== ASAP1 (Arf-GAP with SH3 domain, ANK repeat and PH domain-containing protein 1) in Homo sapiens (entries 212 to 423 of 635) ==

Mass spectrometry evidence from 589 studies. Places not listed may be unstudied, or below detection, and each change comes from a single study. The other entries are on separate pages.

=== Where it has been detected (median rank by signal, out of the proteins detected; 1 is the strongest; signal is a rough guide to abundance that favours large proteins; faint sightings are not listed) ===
- neuroblastoma cells: no. 2300 of 3800 (1 study)
- nasal mucosa: no. 2300 of 4000 (1 study)
- CHME3 cells: no. 2300 of 3800 (1 study)
- substantia nigra: no. 2600 of 5000 (2 studies, 2400 to 2900)
- ovarian tumor: no. 3400 of 8100 (2 studies, 2900 to 3900)
- lentoid bodies: no. 3500 of 8700 (1 study)
- liver sinusoidal endothelial cells: no. 3100 of 6800 (1 study)
- valve interstitial cells: no. 3300 of 7600 (1 study)
- HEL92.1.7 cells: no. 2900 of 5800 (1 study)
- MOLM-13 cells: no. 3300 of 7600 (2 studies, 2600 to 4000)
- AC16 cells: no. 3100 of 6500 (2 studies, 2700 to 3500)
- PSN1 cells: no. 3600 of 8900 (1 study)
- retinal pigment epithelium: no. 3200 of 7100 (1 study)
- pancreatic islets: no. 3200 of 6900 (1 study)
- CD4+CCR6+ T cells: no. 2700 of 5000 (1 study)
- THP-1 cells (Homo sapiens with Mycobacterium marinum): no. 2100 of 3100 (1 study)
- KG-1 cells: no. 3000 of 6000 (1 study)
- SK-HEP-1 cells: no. 2300 of 3600 (1 study)
- embryonic stem cells: no. 3700 of 9300 (2 studies, 2600 to 4900)
- HEL cells: no. 2900 of 5500 (1 study)
- temporal lobe: no. 2400 of 3800 (1 study)
- LPS141 cells: no. 3600 of 8200 (1 study)
- BT40 cells: no. 2700 of 4600 (1 study)
- OMM2.5 cells: no. 2300 of 3400 (1 study)
- cancer cell lines: no. 3300 of 6900 (2 studies, 2800 to 3800)
- LP-1 cells: no. 3600 of 8100 (1 study)
- T cells: no. 2800 of 5100 (1 study)
- Panc 10.05 cells: no. 2900 of 5500 (1 study)
- granulosa cells: no. 3000 of 5700 (1 study)
- tumor pericytes: no. 3000 of 5600 (1 study)
- iPSC-derived midbrain progenitor cells: no. 3300 of 6700 (1 study)
- ME-1 cells: no. 3000 of 5800 (1 study)
- cerebellum: no. 2500 of 3800 (1 study)
- TEX cells: no. 3300 of 6800 (1 study)
- CA1 region of hippocampus: no. 2900 of 5300 (1 study)
- iPSC-derived dopaminergic neurons: no. 3800 of 8800 (1 study)
- EBC-1 cells: no. 3400 of 7100 (1 study)
- lymphoma cell lines: no. 3900 of 9100 (1 study)
- THP-1 cells: no. 3100 of 5900 (8 studies, middle half 2500 to 3900)
- A375 cells: no. 3600 of 8000 (5 studies, 2900 to 4900)
- BE(2)-C cells: no. 3500 of 7400 (1 study)
- low-grade serous ovarian carcinoma cell lines: no. 3000 of 5500 (1 study)
- skull: no. 2900 of 5100 (1 study)
- occipital cortex: no. 2500 of 3800 (1 study)
- A549 cells (Homo sapiens with Influenza A virus): no. 3400 of 7100 (4 studies, 3200 to 4500)
- BLM cells: no. 3600 of 7700 (1 study)
- parietal cortex: no. 2500 of 3700 (1 study)
- cortical organoids: no. 2900 of 4900 (3 studies, 2600 to 3400)
- TT cells: no. 3700 of 8100 (1 study)
- MM6 cells: no. 3200 of 5900 (1 study)
- A673 cells: no. 3200 of 5900 (2 studies, 2900 to 3400)
- SUM159PT cells: no. 3300 of 6400 (3 studies, 3200 to 3400)
- embryoid bodies: no. 3500 of 7200 (1 study)
- Huh7 cells: no. 4100 of 9800 (3 studies, 3900 to 5200)
- cerebral organoids: no. 3600 of 7700 (2 studies, 2900 to 4400)
- HFFF2 cells (Homo sapiens with Human betaherpesvirus 5): no. 3400 of 6800 (1 study)
- SNU-423 cells: no. 3400 of 6600 (1 study)
- NCI-H660 cells: no. 4100 of 9500 (1 study)
- pelvis: no. 3100 of 5400 (1 study)
- MCF-7 cells: no. 3600 of 7400 (11 studies, middle half 2500 to 4600)
- stem cell-derived islets: no. 2900 of 4700 (1 study)
- NCI-H1568 cells: no. 3600 of 7200 (1 study)
- A1847 cells: no. 2800 of 4400 (1 study)
- U-87 MG cells: no. 3800 of 7900 (2 studies, 3400 to 4100)
- meibomian gland carcinoma cells: no. 2600 of 3800 (1 study)
- HK-2 cells (Homo sapiens with Severe acute respiratory syndrome coronavirus 2): no. 2800 of 4300 (1 study)
- skull bone marrow: no. 2800 of 4300 (1 study)
- cultured adipocytes: no. 3300 of 6000 (1 study)
- medulloblastoma: no. 3800 of 7700 (2 studies, 3600 to 4000)
- RCC4 cells: no. 3500 of 6300 (1 study)
- MOLT-4 cells: no. 3200 of 5600 (2 studies, 3100 to 3400)
- OECM-1 cells: no. 3600 of 6700 (1 study)
- SCaBER cells: no. 3200 of 5400 (1 study)
- MCF10A cells: no. 3700 of 7300 (4 studies, 3300 to 4800)
- U937 cells: no. 3300 of 5700 (4 studies, 1800 to 3600)
- blastocyst: no. 3300 of 5800 (1 study)
- LX-2 cells: no. 3800 of 7300 (2 studies, 3500 to 4000)
- naive T cells: no. 3200 of 5400 (1 study)
- DLD-1 cells: no. 4200 of 8900 (3 studies, 1800 to 4600)
- lung: no. 4400 of 9800 (2 studies, 4200 to 4600)
- dentate gyrus: no. 3100 of 4900 (1 study)
- HCT116 cells: no. 3700 of 6700 (11 studies, middle half 3500 to 3800)
- U251 cells: no. 3600 of 6600 (2 studies, 2500 to 4800)
- peripheral blood leukemia cells: no. 3400 of 5600 (2 studies, 3100 to 3600)
- subcutaneous adipose tissue: no. 3100 of 4800 (2 studies, 2300 to 3900)
- medulloblastoma tumor: no. 4100 of 8300 (1 study)
- A549 cells (Homo sapiens with Influenza B virus): no. 3300 of 5300 (1 study)
- EOL-1 cells: no. 3500 of 5900 (1 study)
- SK-MEL-2 cells: no. 4100 of 8000 (1 study)
- SNU-387 cells: no. 3600 of 6300 (2 studies, 3000 to 4200)
- KCNR cells: no. 4300 of 8700 (1 study)
- SK-BR-3 cells: no. 3400 of 5600 (1 study)
- RS4;11 cells: no. 3500 of 5800 (1 study)
- endothelial colony forming cells: no. 4200 of 8300 (1 study)
- A549 cells: no. 3800 of 6900 (17 studies, middle half 3500 to 4200)
- AsPC-1 cells: no. 3800 of 6700 (1 study)
- cardiac endothelial cells: no. 4200 of 8400 (1 study)
- HaCaT cells (Homo sapiens with Human alphaherpesvirus 1): no. 3500 of 5800 (1 study)
- PANC-1 cells: no. 3900 of 7200 (4 studies, 3000 to 4500)
- adrenal gland: no. 3800 of 6900 (2 studies, 3400 to 4300)
- carotid atherosclerotic plaque: no. 3100 of 4400 (1 study)
- MAST109 cells: no. 4300 of 8700 (1 study)
- blood outgrowth endothelial cells: no. 4200 of 8300 (1 study)
- MIA PaCa-2 cells: no. 3800 of 6500 (4 studies, 2600 to 4400)
- glioma stem cells: no. 4300 of 8500 (2 studies, 4000 to 4600)
- tonsil: no. 3300 of 5000 (1 study)
- SK-MEL-147 cells: no. 4200 of 8000 (1 study)
- MDA-MB-468 cells: no. 4200 of 8200 (2 studies, 3700 to 4800)
- H1299 cells: no. 4100 of 7500 (2 studies, 3400 to 4800)
- Mast97 cells: no. 4400 of 8700 (1 study)
- trophoblast stem cells: no. 3400 of 5200 (2 studies, 2800 to 4000)
- kidney tubulointerstitium: no. 3900 of 6800 (1 study)
- SU.86.86 cells: no. 4200 of 7900 (1 study)
- NCI-H1975 cells: no. 4200 of 7900 (1 study)
- liver endothelial cells: no. 4400 of 8400 (1 study)
- glioblastoma cells: no. 4000 of 7200 (3 studies, 2100 to 4300)
- PNT1A cells: no. 3500 of 5300 (1 study)
- HEK293T cells: no. 4300 of 8000 (10 studies, middle half 3400 to 4600)
- umbilical vein endothelial cells: no. 3900 of 6500 (1 study)
- bronchial epithelial cells: no. 3600 of 5500 (1 study)
- hESC-derived organoids: no. 4100 of 7200 (1 study)
- A431 cells: no. 4300 of 7900 (1 study)
- peripheral blood AML blasts: no. 3600 of 5500 (1 study)
- KYSE-270 cells: no. 4400 of 8300 (1 study)
- MFM223 and MDA-MB-231 cells: no. 4000 of 6900 (1 study)
- bronchial epithelial cells (Homo sapiens with Severe acute respiratory syndrome coronavirus 2): no. 3600 of 5400 (1 study)
- skin: no. 3500 of 5300 (2 studies, 3500 to 3600)
- H460 cells: no. 3900 of 6500 (1 study)
- breast tumor: no. 3700 of 5800 (2 studies, 3000 to 4400)
- A549-ACE2 cells (Homo sapiens with Severe acute respiratory syndrome coronavirus 2): no. 3900 of 6300 (1 study)
- Hep3B2.1-7 cells: no. 4000 of 6600 (1 study)
- IMR-90 cells: no. 4300 of 7500 (1 study)
- iPSC-derived cardiomyocytes: no. 4600 of 8800 (2 studies, 3400 to 5900)
- patient-derived tumoroids: no. 4000 of 6600 (1 study)
- H441 cells: no. 4400 of 7700 (2 studies, 4200 to 4600)
- kidney endothelial cells: no. 4600 of 8500 (1 study)
- Ishikawa cells: no. 4100 of 6800 (1 study)
- HEK293 cells: no. 4400 of 7700 (10 studies, middle half 3800 to 4700)
- iPSC-derived astrocytes: no. 4100 of 6900 (3 studies, 3200 to 4200)
- HepG2 cells: no. 4500 of 8200 (8 studies, middle half 3400 to 5400)
- AML cells: no. 4100 of 6600 (1 study)
- A549 cells (Homo sapiens with Severe acute respiratory syndrome coronavirus 2): no. 3900 of 6000 (2 studies, 2600 to 5100)
- T-ALL cells: no. 4400 of 7500 (1 study)
- lung endothelial cells: no. 4700 of 8500 (1 study)
- MV4-11 cells: no. 4100 of 6700 (4 studies, 1400 to 4200)
- SW480 cells: no. 4500 of 7900 (5 studies, 2500 to 5500)
- NCI-H929 cells: no. 4700 of 8500 (1 study)
- breast: no. 3900 of 5900 (1 study)
- Jurkat cells: no. 4500 of 7600 (6 studies, 3300 to 5000)
- BT-474 cells: no. 3900 of 5800 (4 studies, 3100 to 4800)
- pancreatic cancer cells: no. 4300 of 7000 (2 studies, 3700 to 4900)
- NCI-H2030 cells: no. 4600 of 7900 (1 study)
- bronchial epithelial cells (Homo sapiens with Severe acute respiratory syndrome-related coronavirus): no. 3800 of 5400 (1 study)
- A549-ACE2 cells: no. 4100 of 6300 (1 study)
- K562 cells: no. 4600 of 7700 (9 studies, middle half 3100 to 4900)
- aortic endothelial cells: no. 4800 of 8600 (1 study)
- UT-7 cells: no. 4000 of 5900 (1 study)
- skin organoid epidermis: no. 4400 of 7100 (1 study)
- KG-1a cells: no. 4000 of 6000 (1 study)
- trophectoderm-like cells: no. 4900 of 8600 (1 study)
- PLB-985 cells: no. 4100 of 5900 (1 study)
- brain endothelial cells: no. 4900 of 8500 (1 study)
- OCI-Ly1 cells: no. 4700 of 7900 (1 study)
- HAP1 cells: no. 4500 of 7200 (5 studies, 640 to 5900)
- tumor: no. 4200 of 6200 (1 study)
- colorectal cancer organoids: no. 4300 of 6400 (1 study)
- pancreas: no. 4300 of 6400 (1 study)
- HaCaT cells: no. 4900 of 8400 (3 studies, 3500 to 5400)
- LS180 cells: no. 5600 of 11000 (1 study)
- Ewing sarcoma cells: no. 4600 of 7300 (1 study)
- LNCaP cells: no. 4300 of 6300 (3 studies, 2700 to 4400)
- kidney: no. 4300 of 6400 (1 study)
- QBI-293 cells: no. 4600 of 7000 (1 study)
- BT-20 cells: no. 4900 of 8100 (1 study)
- LS1034 cells: no. 4900 of 7900 (1 study)
- KM12SM cells: no. 4500 of 6700 (1 study)
- colorectal tumor: no. 5000 of 8000 (2 studies, 4000 to 5900)
- induced pluripotent stem cells: no. 4800 of 7600 (4 studies, 950 to 5900)
- OPM-2 cells: no. 5100 of 8100 (1 study)
- organotypic epidermis: no. 4600 of 6700 (1 study)
- neural stem cells: no. 5200 of 8400 (2 studies, 4300 to 6200)
- exocrine pancreas: no. 4700 of 6700 (1 study)
- liver metastasis: no. 4800 of 7000 (1 study)
- neural progenitor cells: no. 5000 of 7500 (2 studies, 4900 to 5100)
- OV81.2 cells: no. 4900 of 7200 (1 study)
- leukemic stem/progenitor cells: no. 5200 of 7800 (1 study)
- HMy2.C1R cells: no. 5200 of 7700 (1 study)
- SW620 cells: no. 5300 of 7900 (1 study)
- mobilized peripheral blood CD34+ cells: no. 5500 of 8300 (1 study)
- SW1463 cells: no. 5700 of 8600 (1 study)
- cultured cancer cells: no. 5600 of 8300 (1 study)
- mammary xenograft tumor (Homo sapiens with Mus musculus): no. 5500 of 8100 (1 study)
- SNU-C5 cells (Homo sapiens with Escherichia coli): no. 6000 of 9100 (1 study)

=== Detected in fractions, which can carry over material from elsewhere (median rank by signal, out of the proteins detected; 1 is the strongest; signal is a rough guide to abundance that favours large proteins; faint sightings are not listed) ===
- fibroblasts, organelles: no. 870 of 6700 (1 study)
- fibroblasts, organelles (Homo sapiens with Murine respirovirus): no. 890 of 6700 (1 study)
- neutrophils, cytosol: no. 450 of 1500 (1 study)
- cerebral cortex, synaptoneurosomes: no. 870 of 5400 (1 study)
- blood plasma, depleted of abundant proteins: no. 620 of 2200 (1 study)
- fibroblasts, cytosol: no. 1400 of 6100 (1 study)
- fibroblasts, cytosol (Homo sapiens with Murine respirovirus): no. 1400 of 5900 (1 study)
- fibroblasts, nucleus: no. 1600 of 6600 (1 study)
- fibroblasts, nucleus (Homo sapiens with Murine respirovirus): no. 1600 of 6600 (1 study)
- angular gyrus, sarkosyl-insoluble fraction: no. 1800 of 7500 (1 study)
- engineered vascular tissue, ECM-enriched extract (guanidine): no. 1900 of 7800 (1 study)

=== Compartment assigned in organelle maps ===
- nucleus (UniProt gives cytoplasm and membrane): U2OS cells, CFBE41o- cells

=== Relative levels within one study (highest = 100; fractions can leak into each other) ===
- pleura cancer cell lines 100, thyroid cancer cells 51, skin cancer cell lines 31, haematopoietic and lymphoid cancer cell lines 31, down to endometrium cancer cell lines 14
- HCC1569 cells 100, BT-549 cells 92, HCC1937 cells 70, HCC1187 cells 56, down to LCC2 cells 34
- MDA-MB-157 cells 100, BT-20 cells 63, HCC1419 cells 52, SUM149PT cells 52, down to CAL-51 cells 33
- MDA-MB-231 cells 100, BT-549 cells 67, SUM185PE cells 58, HCC1937 cells 52, down to MDA-MB-468 cells 36
- foreskin fibroblasts 100, embryoid bodies 23, induced pluripotent stem cells 15
- RKO cells 100, HT-29 cells 40, induced pluripotent stem cells 19
- foreskin fibroblasts 100, embryoid bodies 61, embryonic stem cells 40